Proteome of sham-operated rat ventral prostate (rows 1–550 of 3851)

Ventral prostates were taken from adult male Sprague-Dawley rats that underwent a sham operation and then received saline injections. These animals served as controls in a study of a rat benign prostatic hyperplasia model. The whole tissue was lysed and measured by label-free data-independent acquisition mass spectrometry.

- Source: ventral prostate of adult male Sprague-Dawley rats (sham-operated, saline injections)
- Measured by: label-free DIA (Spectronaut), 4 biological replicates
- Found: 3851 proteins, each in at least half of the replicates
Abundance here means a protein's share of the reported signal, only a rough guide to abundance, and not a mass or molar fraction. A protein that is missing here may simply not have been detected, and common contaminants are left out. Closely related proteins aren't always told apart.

1. Psbpc1 | 7.2%
2. Actb/Actg1 | 6.2%
3. Psbpc2 | 4.7%
4. Hspa5 | 3.9%
5. Hba1 | 3.2%
6. Hbb | 2.8%
7. Pdia3 | 2.6%
8. Klk9 | 2.3%
9. Andpro | 1.9%
10. Alb | 1.9%
11. Acta2/Actg2 | 1.8%
12. Pdia6 | 1.5%
13. Sbp | 1.3%
14. Histone H2B type 1 (Q00715) | 1.2%
15. P4hb | 1.2%
16. Hspa8 | 1.2%
17. Calr | 1.2%
18. Scgb2a2 | 0.95%
19. S100a6 | 0.94%
20. S100a7l2 | 0.92%
21. Hsp90b1 | 0.92%
22. Crp2 | 0.91%
23. Eef1a1 | 0.89%
24. Myh11 | 0.85%
25. Atp5f1b | 0.82%
26. Krt8 | 0.79%
27. PRP | 0.78%
28. Tagln | 0.68%
29. Krt18 | 0.59%
30. Tuba1b | 0.59%
31. Atp5f1a | 0.58%
32. C0JPT7 | 0.57%
33. Cse1l | 0.54%
34. Prp-5 | 0.52%
35. Aldh2 | 0.5%
36. Tpm2 | 0.48%
37. Gstm7 | 0.48%
38. Prdx5 | 0.42%
39. Vcp | 0.4%
40. Ppia | 0.4%
41. Cbr3 | 0.4%
42. Rpn1 | 0.39%
43. Gstm2 | 0.37%
44. Nans | 0.32%
45. H4c2 | 0.32%
46. Ywhae | 0.31%
47. Tubb2a | 0.3%
48. Copa | 0.3%
49. Hemoglobin subunit beta-2 (P11517) | 0.29%
50. S100vp | 0.29%
51. Cltc | 0.28%
52. A0A0G2K793 | 0.27%
53. Nucb2 | 0.27%
54. Eef2 | 0.26%
55. Gapdh | 0.25%
56. Adi1 | 0.24%
57. Hyou1 | 0.24%
58. Cyssl1 | 0.23%
59. Col6a1 | 0.23%
60. Vdac1 | 0.22%
61. Krt19 | 0.22%
62. Mdh2 | 0.22%
63. Hsp90aa1 | 0.22%
64. Snd1 | 0.22%
65. Copb2 | 0.22%
66. Col6a2 | 0.22%
67. Copb1 | 0.21%
68. Acly | 0.2%
69. Anxa1 | 0.2%
70. Rps3 | 0.2%
71. Krt7 | 0.2%
72. Ubb/Rps27a/Uba52/… | 0.19%
73. Mdh1 | 0.19%
74. Eif4a1 | 0.19%
75. Myl6 | 0.19%
76. Myh9 | 0.19%
77. Rpn2 | 0.19%
78. Slc25a5 | 0.19%
79. Des | 0.19%
80. Uba1 | 0.19%
81. Rpsa | 0.18%
82. Got2 | 0.18%
83. Ddost | 0.18%
84. A1i3 | 0.18%
85. H3-3b | 0.17%
86. Rack1 | 0.17%
87. Ywhaz | 0.17%
88. Klk6 | 0.17%
89. Tf | 0.17%
90. Canx | 0.16%
91. Arcn1 | 0.16%
92. Nup205 | 0.16%
93. Hnrnpa2b1 | 0.16%, found in 3 of 4
94. Rplp2 | 0.16%
95. Actn4 | 0.15%
96. Prdx2 | 0.15%
97. Anxa2 | 0.15%
98. Rab6a | 0.15%
99. Ahnak | 0.15%
100. Rplp0 | 0.14%
101. Atp1a1 | 0.14%
102. Hbb-b1 | 0.14%
103. Arf3/Arf1 | 0.13%
104. Lmna | 0.13%
105. Gstm1 | 0.13%
106. Cnn1 | 0.13%
107. Pfn1 | 0.13%
108. H2az1 | 0.13%
109. Tmed10 | 0.12%
110. Tkt | 0.12%
111. Uggt1 | 0.12%
112. Ppib | 0.12%
113. Ganab | 0.12%
114. Plec | 0.12%
115. Katnal2 | 0.12%
116. Aldoa | 0.12%
117. Rab1A | 0.11%
118. Nme2 | 0.11%
119. Rdx | 0.11%
120. Prdx6 | 0.11%
121. Rab10 | 0.1%
122. Pdia4 | 0.1%
123. Rab2a | 0.1%
124. Hspa1a | 0.1%
125. Vim | 0.1%
126. Q5U362 | 0.1%
127. Hadha | 0.1%
128. Eno1 | 0.099%
129. Q5VLR5 | 0.098%
130. Myl12b | 0.098%
131. Mme | 0.098%
132. Eef1g | 0.097%
133. Txndc5 | 0.096%
134. Fdps | 0.094%
135. Rps10 | 0.093%
136. Ezr | 0.09%
137. Dync1h1 | 0.09%
138. Acta1 | 0.087%
139. Calm1 | 0.086%
140. Col6a5 | 0.086%
141. Rps2 | 0.081%
142. Tpm1 | 0.08%
143. Anxa6 | 0.079%
144. Vcl | 0.079%
145. Tgm2 | 0.078%
146. Rpl11 | 0.077%
147. Lman2 | 0.077%
148. Mcpt1 | 0.076%
149. Stt3a | 0.076%
150. Lman1 | 0.075%
151. Rpl12 | 0.075%
152. A1m | 0.074%
153. Dstn | 0.074%
154. Pabpc1 | 0.074%
155. Biognosys | 0.072%, found in 3 of 4
156. Copg1 | 0.072%
157. Sec31a | 0.072%
158. Atp2a2 | 0.071%
159. Park7 | 0.071%
160. Pbsn | 0.07%
161. Cope | 0.069%
162. Rps4x | 0.069%
163. Hspa9 | 0.069%
164. Pdcd6ip | 0.069%
165. Gdi2 | 0.068%
166. Hnrnpk | 0.068%
167. Ergic1 | 0.067%
168. Aco2 | 0.066%
169. Prdx3 | 0.064%
170. Psap | 0.064%
171. G3V741 | 0.064%
172. Rps18 | 0.063%
173. Ssr4 | 0.063%
174. Mat2a | 0.063%
175. Fkbp2 | 0.063%
176. Rps19 | 0.062%
177. Pebp1 | 0.061%
178. Ckb | 0.061%
179. Tmed2 | 0.061%
180. Fasn | 0.061%
181. Rab7a | 0.061%
182. Hnrnpa3 | 0.06%
183. Dcn | 0.06%
184. Rrbp1 | 0.06%
185. Lrrc59 | 0.06%
186. Actn1 | 0.059%
187. Rps15a | 0.059%
188. Hspd1 | 0.059%
189. Dnajc3 | 0.059%
190. Prdx1 | 0.058%
191. Igg-2a | 0.058%
192. Ecpas | 0.058%
193. Rps3a | 0.058%
194. Q3KRF2 | 0.058%
195. Etfa | 0.058%
196. Pck2 | 0.057%
197. Vdac2 | 0.057%
198. Rps16 | 0.057%
199. Tagln2 | 0.057%
200. Rps9 | 0.057%
201. Idh2 | 0.056%
202. Sptan1 | 0.056%
203. Sod1 | 0.055%
204. Surf4 | 0.055%
205. Rpl23a | 0.055%
206. Eftud2 | 0.055%
207. Ppp4r3a | 0.055%
208. Pygb | 0.054%
209. G3V7Q7 | 0.054%
210. B4F7C2 | 0.054%
211. Sec11c | 0.054%
212. Eef1d | 0.053%
213. Hsd17b10 | 0.053%
214. Pkm | 0.053%
215. Mylk | 0.052%
216. Sptbn1 | 0.052%
217. Eif5a | 0.052%
218. Nnt | 0.052%
219. Tuba1c | 0.051%
220. Pgam1 | 0.051%
221. Col1a1 | 0.051%
222. Naga | 0.05%
223. Sec23b | 0.05%
224. Taldo1 | 0.05%
225. Gsn | 0.05%
226. Uso1 | 0.049%
227. Dad1 | 0.049%
228. Acsl1 | 0.049%
229. Ctsd | 0.048%
230. Cox5a | 0.048%
231. Rps7 | 0.048%
232. Hspe1 | 0.047%
233. Rpl7a | 0.047%
234. Tln1 | 0.046%
235. Cs | 0.046%
236. Atp5mf | 0.046%
237. Hnrnpm | 0.046%
238. Pgk1 | 0.046%
239. Mt-co2 | 0.046%
240. Eif3a | 0.046%
241. Cox5b | 0.045%
242. Sec22b | 0.045%
243. Ahcy | 0.044%
244. Arhgdia | 0.044%
245. Rps14 | 0.044%
246. Tmed9 | 0.044%
247. Myl9 | 0.044%
248. D3Z8I7 | 0.043%
249. Atp5mg | 0.043%
250. Gca | 0.043%
251. B2RZD6 | 0.042%
252. Uqcrc2 | 0.042%
253. Afg2a | 0.042%
254. Atp5pb | 0.042%
255. Cbr1l2 | 0.041%
256. Ap1b1 | 0.041%
257. Anxa11 | 0.04%
258. Acadl | 0.04%
259. Flnc | 0.039%
260. C3 | 0.039%
261. Cct3 | 0.039%
262. Rps20 | 0.039%
263. Rab11b | 0.038%
264. Glud1 | 0.038%
265. Akr7a2 | 0.038%
266. Aldh7a1 | 0.038%
267. Vat1 | 0.038%
268. Hpx | 0.037%
269. Ces1d | 0.037%
270. Atp1b1 | 0.037%
271. Ddx17 | 0.036%
272. Rps6 | 0.036%
273. Lum | 0.036%
274. Prkcsh | 0.036%
275. Rpl10a | 0.036%
276. Ermp1 | 0.036%
277. Col12a1 | 0.036%
278. Prelp | 0.035%
279. Spcs3 | 0.035%
280. Ptbp1 | 0.035%
281. Bcat2 | 0.035%
282. Cfl1 | 0.035%
283. Serpinb5 | 0.034%
284. Hadhb | 0.034%
285. Phb1 | 0.034%
286. Rpl4 | 0.034%
287. Aldh6a1 | 0.034%
288. Fgb | 0.034%
289. Rpl5 | 0.033%
290. Ppa1 | 0.033%
291. Cmpk1 | 0.033%
292. Rpl23 | 0.033%
293. Dbi | 0.033%
294. Rps13 | 0.033%
295. A0A0G2K1Z9 | 0.032%
296. Mogs | 0.032%
297. Tpi1 | 0.032%
298. Rps25 | 0.032%
299. Phb2 | 0.032%
300. Pnp | 0.032%
301. Atp5po | 0.031%
302. Tuba4a | 0.031%
303. Arf4 | 0.031%
304. Kpnb1 | 0.031%
305. Fkbp11 | 0.031%
306. Cnpy2 | 0.03%
307. Ehd1 | 0.03%
308. Psmd11 | 0.03%
309. Aldh1a1 | 0.03%
310. B2RZD1 | 0.03%
311. Cand1 | 0.029%
312. Ppp2r1a | 0.029%
313. Actr2 | 0.029%
314. Vdac3 | 0.029%
315. Gpx1 | 0.029%
316. Qars1 | 0.028%
317. Pa2g4 | 0.028%
318. Rps24 | 0.028%
319. Ctnna1 | 0.028%
320. Rad23b | 0.028%
321. Gnb1/Gnb2 | 0.028%
322. Psma1 | 0.028%
323. Etfb | 0.028%
324. Nid1 | 0.028%
325. Rps8 | 0.028%
326. Rps12 | 0.027%
327. Eci2 | 0.027%
328. Erp29 | 0.027%
329. Fgg | 0.027%
330. Pdhb | 0.027%
331. Tmt1a | 0.027%
332. Gpi | 0.027%
333. Hnrnpu | 0.027%
334. Ap1m2 | 0.027%
335. L-lactate dehydrogenase (Q6P9U7) | 0.027%
336. Myh10 | 0.027%
337. Hnrnpd | 0.027%
338. Eprs1 | 0.027%
339. Srm | 0.027%
340. Psmc2 | 0.027%
341. Ogdh | 0.027%
342. Wdr1 | 0.027%
343. Lcp1 | 0.027%
344. Nars1 | 0.026%
345. Sec61a1 | 0.026%
346. Rdh16 | 0.026%
347. Cavin1 | 0.025%
348. Dbt | 0.025%
349. Psma6 | 0.025%
350. Rab5c | 0.025%
351. Cpa3 | 0.025%
352. Ndufs1 | 0.025%
353. Dsp | 0.025%
354. Ufm1 | 0.025%
355. Lmnb1 | 0.025%
356. Spcs2 | 0.025%
357. Farsb | 0.025%
358. Acat1 | 0.025%
359. Gorasp2 | 0.025%
360. Tm9sf2 | 0.025%
361. Ddt | 0.025%
362. Ufl1 | 0.025%
363. Tecr | 0.024%
364. Dlat | 0.024%
365. Eif2s1 | 0.024%
366. Capza2 | 0.024%
367. Ran | 0.024%
368. Hspg2 | 0.024%
369. Eif3f | 0.024%
370. Erlin2 | 0.024%
371. Cap1 | 0.024%
372. B2m | 0.024%
373. F1LPS8 | 0.024%
374. Rpl14 | 0.023%
375. Q5U2T9 | 0.023%
376. Gcn1 | 0.023%
377. Atp5f1c | 0.023%
378. Rpl13 | 0.023%
379. H1-4 | 0.023%
380. Rpl22 | 0.023%
381. Stip1 | 0.023%
382. Tgm4 | 0.022%
383. Slc12a2 | 0.022%
384. Hnrnpab | 0.022%
385. Idh1 | 0.022%
386. Gdi1 | 0.022%
387. Stard10 | 0.022%
388. Gbf1 | 0.022%
389. Rpl7 | 0.022%
390. Csrp1 | 0.022%
391. Stt3b | 0.022%
392. Rpl18 | 0.022%
393. Syncrip | 0.022%
394. Atp13a1 | 0.022%
395. Rpl9 | 0.022%
396. Col1a2 | 0.022%
397. Pgm5 | 0.022%
398. Hprt1 | 0.022%
399. Gstp1 | 0.021%
400. Mvp | 0.021%
401. Hnrnph1 | 0.021%
402. Psme1 | 0.021%
403. Crocc | 0.021%
404. Fbn1 | 0.021%
405. Psmc3 | 0.021%
406. Atp5pd | 0.021%
407. Tubb5 | 0.021%
408. Sod2 | 0.021%
409. Cct8 | 0.021%
410. Gpd2 | 0.02%
411. Ssr1 | 0.02%
412. Dnajb11 | 0.02%
413. Prdx4 | 0.02%
414. Sel1l | 0.02%
415. Cmah | 0.02%
416. Rpl31 | 0.02%
417. Pgd | 0.02%
418. Eif3b | 0.02%
419. Hspb1 | 0.02%
420. Clic1 | 0.02%
421. Immt | 0.02%
422. Psmc6 | 0.02%
423. Sar1a | 0.02%
424. Srsf3 | 0.02%
425. Glo1 | 0.02%
426. Dpp3 | 0.02%
427. Acaa2 | 0.02%
428. Eif2s3y | 0.019%
429. Eif4g1 | 0.019%
430. Eif4a2 | 0.019%
431. Shmt1 | 0.019%
432. Aldh3a2 | 0.019%
433. A0A0G2K477 | 0.019%
434. Fga | 0.019%
435. Tmed7 | 0.019%
436. Ndufs2 | 0.019%
437. Copg2 | 0.019%
438. Serpina3l | 0.019%
439. Anxa5 | 0.019%
440. Gaa | 0.019%
441. B2RZ72 | 0.019%
442. Pdxdc1 | 0.019%
443. Ctnnd1 | 0.019%
444. Cct4 | 0.019%
445. Por | 0.019%
446. Hspa4 | 0.018%
447. Tufm | 0.018%
448. Capg | 0.018%
449. Sri | 0.018%
450. Hnrnpc | 0.018%
451. Psmc5 | 0.018%
452. Srpra | 0.018%
453. Abo | 0.018%
454. Rpl38 | 0.018%
455. Igh-1a | 0.018%
456. Sfpq | 0.018%
457. Eif3c | 0.018%
458. B5DEI2 | 0.018%
459. Ddx3y | 0.018%
460. Ddb1 | 0.018%
461. Ncl | 0.018%
462. Rcn2 | 0.018%
463. Aldh9a1 | 0.018%
464. Atp6v1a | 0.018%
465. Pabpc4 | 0.018%
466. Pdia5 | 0.018%
467. Pdha1 | 0.018%
468. Serpina1 | 0.017%
469. Mars1 | 0.017%
470. Sacm1l | 0.017%
471. Erap1 | 0.017%
472. Tm9sf4 | 0.017%
473. Naxe | 0.017%
474. Rpl6 | 0.017%
475. Lamc1 | 0.017%
476. Slc25a11 | 0.017%
477. Psmd13 | 0.017%, found in 3 of 4
478. Mlec | 0.017%
479. Tns1 | 0.017%
480. Acot9 | 0.017%
481. Ddx39b | 0.017%
482. Sf3b3 | 0.017%
483. Cisd1 | 0.017%
484. Pc | 0.017%
485. Rpl15 | 0.017%
486. H1-0 | 0.017%
487. Dnm2 | 0.017%
488. Pygm | 0.017%
489. Atp5me | 0.017%
490. Tcp1 | 0.017%
491. Arpc2 | 0.016%
492. Ubqln1 | 0.016%
493. Psma3 | 0.016%
494. Cldn4 | 0.016%
495. Tfg | 0.016%
496. Capzb | 0.016%
497. Cycs | 0.016%
498. Psmc1 | 0.016%
499. Hsd17b4 | 0.016%
500. Hpcal1 | 0.016%
501. Hk2 | 0.016%
502. Macroh2a1 | 0.016%
503. Gnas | 0.016%
504. Rfx1 | 0.016%
505. Ppp2cb/Ppp2ca | 0.016%
506. Myo1d | 0.016%
507. Capn2 | 0.016%
508. Letm1 | 0.016%
509. I6L9G6 | 0.016%
510. Dars1 | 0.016%
511. Atl3 | 0.016%
512. AABR07060872.1 | 0.015%
513. Psma7 | 0.015%
514. Sdha | 0.015%
515. Sec24c | 0.015%
516. Hdhd2 | 0.015%
517. Stat1 | 0.015%
518. Amine oxidase (Q7TP38) | 0.015%
519. Me1 | 0.015%
520. Isyna1 | 0.015%
521. Rtcb | 0.015%
522. Kif13b | 0.015%
523. Ide | 0.015%
524. Thop1 | 0.015%
525. Uqcrc1 | 0.015%
526. Lamb2 | 0.015%
527. Cyc1 | 0.015%
528. Asns | 0.015%
529. U2af2 | 0.015%
530. Gsta3 | 0.015%
531. Napa | 0.015%
532. Rpl26 | 0.015%
533. Fn1 | 0.015%
534. Lrba | 0.015%
535. Manf | 0.015%
536. Srp72 | 0.015%
537. Stoml2 | 0.015%
538. Ap2b1 | 0.015%
539. Ckap4 | 0.015%
540. Gcdh | 0.015%
541. Actr3 | 0.014%
542. Abhd14b | 0.014%
543. Psmd2 | 0.014%
544. Cpd | 0.014%
545. Psmd1 | 0.014%
546. Mthfd1l | 0.014%
547. Eif3h | 0.014%
548. Vapa | 0.014%
549. Ampd3 | 0.014%
550. Lrpprc | 0.014%

The most abundant proteins are the secretory products of the rodent ventral prostate: the prostatic steroid-binding protein (prostatein) subunits C1 and C2, prostatic spermine-binding protein and the cystatin-related proteins. ER chaperones such as BiP, endoplasmin and protein disulfide-isomerases rank high, which fits this heavy secretory load. Smooth-muscle actin, transgelin and smooth-muscle myosin come from the fibromuscular stroma, and hemoglobin and albumin show that the tissue holds blood.